## Acetylcholinesterase (ACHE) in Homo sapiens

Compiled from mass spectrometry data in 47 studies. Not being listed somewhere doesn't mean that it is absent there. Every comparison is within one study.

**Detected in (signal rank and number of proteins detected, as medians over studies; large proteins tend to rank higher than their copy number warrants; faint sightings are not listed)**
- infected red blood cells (Plasmodium falciparum with Homo sapiens) [no. 190 of 1900 (1 study)]
- blood [no. 420 of 3400 (1 study)]
- aqueous humor [no. 510 of 1400 (2 studies, 260 to 760)]
- red blood cells [no. 340 of 550 (1 study)]
- substantia nigra [no. 1600 of 5000 (2 studies, 1400 to 1700)]
- temporal artery [no. 1500 of 4200 (1 study)]
- cerebrospinal fluid [no. 800 of 1200 (3 studies, 620 to 1000)]
- cerebellum [no. 1700 of 3400 (2 studies, 1600 to 1900)]
- occipital artery [no. 1900 of 4200 (1 study)]
- pheochromocytoma cells [no. 1900 of 3600 (1 study)]
- skeletal muscle [no. 2200 of 4200 (3 studies, 1600 to 2700)]
- cerebral cortex [no. 3500 of 5500 (1 study)]
- NB1 cells [no. 4300 of 8300 (2 studies, 3100 to 5500)]
- CA1 region of hippocampus [no. 3600 of 5300 (1 study)]
- intestinal organoid monolayers (Homo sapiens with microbial community) [no. 4400 of 6300 (1 study)]
- iPSC-derived neurons [no. 4800 of 7300 (2 studies, 4000 to 5500)]
- PC-3 cells [no. 5400 of 9000 (1 study)]
- induced neurons [no. 5400 of 8700 (2 studies, 4100 to 6600)]
- iPSC-derived dopaminergic neurons [no. 5400 of 8800 (1 study)]
- medulloblastoma [no. 5600 of 8200 (1 study)]
- medulloblastoma tumor [no. 5700 of 8300 (1 study)]
- T-REx-293 cells [no. 5900 of 8900 (1 study)]

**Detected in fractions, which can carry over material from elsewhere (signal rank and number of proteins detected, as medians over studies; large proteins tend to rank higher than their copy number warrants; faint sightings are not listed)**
- red blood cells, membranes [no. 230 of 1100 (1 study)]

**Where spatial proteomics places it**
- mitochondrion (UniProt gives synapse and secreted) [iNeurons]

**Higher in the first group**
- 7 days storage vs immediate processing, citrate tube — large extracellular vesicles isolated from blood plasma of healthy adults — 24x (n=3)
- rosiglitazone vs solvent control — adipocytes differentiated in culture from stromal vascular fraction cells of human subcutaneous adipose tissue — quantified only in rosiglitazone (n=7)
- late basophilic stage vs proerythroblast/early basophilic stage — FACS-sorted erythroid cells from in vitro differentiation of human CD34+ hematopoietic stem and progenitor cells — 2x (n=4)
- polychromatophilic stage vs late basophilic stage — FACS-sorted erythroid cells from in vitro differentiation of human CD34+ hematopoietic stem and progenitor cells — 1.9x (n=4)
- orthochromatic stage vs polychromatophilic stage — FACS-sorted erythroid cells from in vitro differentiation of human CD34+ hematopoietic stem and progenitor cells — 1.5x (n=4)
- day 2 vs day 0 of neuronal differentiation — H9 human embryonic stem cells differentiating into induced neurons by NGN2 induction — 1.5x (n=2)
- day 4 vs day 0 of neuronal differentiation — H9 human embryonic stem cells differentiating into induced neurons by NGN2 induction — 2.5x (n=2)
- day 6 vs day 0 of neuronal differentiation — H9 human embryonic stem cells differentiating into induced neurons by NGN2 induction — 2.8x (n=2)
- day 8 vs day 0 of neuronal differentiation — H9 human embryonic stem cells differentiating into induced neurons by NGN2 induction — 4x (n=2); this study has 2 more such comparisons
- day 7 of neuronal induction vs undifferentiated iPSCs — human iPSC-derived cells carrying doxycycline-inducible NGN2, cultured feeder-free — quantified only in Day 7 neurons (n=3)
- day 14 of neuronal induction vs undifferentiated iPSCs — human iPSC-derived cells carrying doxycycline-inducible NGN2, cultured feeder-free — quantified only in Day 14 neurons (n=3)
- day 7 of neuronal differentiation vs undifferentiated iPSCs — human KOLF2.1J iPSCs differentiated into neurons in culture — quantified only in day 7 (n=5)
- day 10 of neuronal differentiation vs undifferentiated iPSCs — human KOLF2.1J iPSCs differentiated into neurons in culture — quantified only in day 10 (n=5)
- day 14 of neuronal differentiation vs undifferentiated iPSCs — human KOLF2.1J iPSCs differentiated into neurons in culture — quantified only in day 14 (n=5)
- day 21 of neuronal differentiation vs undifferentiated iPSCs — human KOLF2.1J iPSCs differentiated into neurons in culture — quantified only in day 21 (n=5)
- day 28 of neuronal differentiation vs undifferentiated iPSCs — human KOLF2.1J iPSCs differentiated into neurons in culture — quantified only in day 28 (n=5)
- hepatocellular carcinoma vs intrahepatic cholangiocarcinoma on normal liver — fresh-frozen tumour tissue from patients with liver or bile duct cancers — 32x (n=6)
- RMC-7977 (168 h) vs DMSO — human PANC-1 pancreatic cancer cells — 4x (n=3)
- PC3 prostate cancer cells vs benign RWPE-1 cells, both in MEM — human PC3 prostate cancer cells vs human RWPE-1 benign prostate epithelial cells — quantified only in PC3 (n=3)
- FT671 vs DMSO, undifferentiated — human SH-SY5Y neuroblastoma cells — 4.1x (n=3)
- retinoic acid in 10% FBS for 6 days vs undifferentiated — human SH-SY5Y neuroblastoma cells — quantified only in high RA d6 (n=3)
- retinoic acid then retinoic acid plus TPA in 10% FBS for 6 days vs undifferentiated — human SH-SY5Y neuroblastoma cells — quantified only in high RA/TPA d6 (n=3)

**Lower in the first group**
- adrenocortical tumour vs normal adrenal tissue — adrenal gland tissue from children — 2x (n=32)
- HSV-1 (MOI 1, 5 days) vs mock infection — human iPSC-derived (KOLF2.1J) neurons differentiated for 21 days — 2.7x (n=3)
- squamous cell carcinoma vs adenocarcinoma — early-stage non-small cell lung cancer tumours — 1.4x (n=32)
- large cell neuroendocrine carcinoma vs adenocarcinoma — early-stage non-small cell lung cancer tumours — 1.5x (n=10)
- 10 µM TBBPA vs DMSO (8 days) — in vitro differentiated human SGBS adipocytes — 2.7x (n=4)
- 10 µM TCBPA vs DMSO (8 days) — in vitro differentiated human SGBS adipocytes — 2x (n=4)

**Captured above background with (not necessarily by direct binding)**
- N3pSof probe (100 µM) vs DMSO — probe-labelled protein enrichments from human HEK293T cells — quantified only in N3pSof 100 µM (n=4)
- N3pSof probe (200 µM) vs DMSO — probe-labelled protein enrichments from human HEK293T cells — quantified only in N3pSof 200 µM (n=4)

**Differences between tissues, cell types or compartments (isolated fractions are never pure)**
- type II vs type I fibers, before training — Homo sapiens skeletal muscle — 2x lower (n=12)